## AARS, Alanine--tRNA ligase, Gallus gallus [F1P5J5]

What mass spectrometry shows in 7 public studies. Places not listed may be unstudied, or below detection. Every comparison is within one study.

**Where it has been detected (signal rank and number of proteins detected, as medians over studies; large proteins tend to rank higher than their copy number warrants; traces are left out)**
• DT40 cells  rank 120 of 6100 (1 study)
• bursa of Fabricius (Gallus gallus with Reticuloendotheliosis virus)  rank 170 of 5600 (1 study)
• midbrain  rank 180 of 5800 (1 study)
• chondrogenic micromass culture  rank 460 of 5900 (1 study)
• skeletal muscle  rank 320 of 1000 (1 study)
• liver  rank 350 of 1200 (1 study)
• breast muscle  rank 880 of 1300 (1 study)

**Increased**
• chondrogenic micromass cultures from chicken embryonic limb bud chondroprogenitor cells | day 15 vs day 1 of chondrogenic culture | 2-fold (n=3)
• chondrogenic micromass cultures from chicken embryonic limb bud chondroprogenitor cells | day 6 vs day 1 of chondrogenic culture | 1.8-fold (n=3)

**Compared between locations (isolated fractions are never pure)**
• Gallus gallus embryo cells | migrasomes (trypsin) vs cell body | 1.3-fold lower (n=2)